**Canis lupus Integrin subunit alpha 3 (ITGA3)**

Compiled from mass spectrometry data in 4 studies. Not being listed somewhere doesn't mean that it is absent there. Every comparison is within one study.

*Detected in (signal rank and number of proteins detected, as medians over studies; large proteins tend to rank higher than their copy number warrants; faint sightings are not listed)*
endothelial colony-forming cells; #910 of 7200 (1 study)
mammary tumor; #790 of 2000 (1 study)

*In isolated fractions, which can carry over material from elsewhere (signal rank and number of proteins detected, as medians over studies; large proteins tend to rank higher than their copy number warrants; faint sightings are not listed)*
dog uterine stromal cells, extracellular vesicles; #160 of 2200 (1 study)

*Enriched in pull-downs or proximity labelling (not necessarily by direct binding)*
claudin 14 pull-down vs GFP alone [anti-GFP pull-downs from MDCK-C7 cells expressing tagged human claudins or GFP]: 8× (n=4)
claudin 15 pull-down vs GFP alone [anti-GFP pull-downs from MDCK-C7 cells expressing tagged human claudins or GFP]: 2.8× (n=4)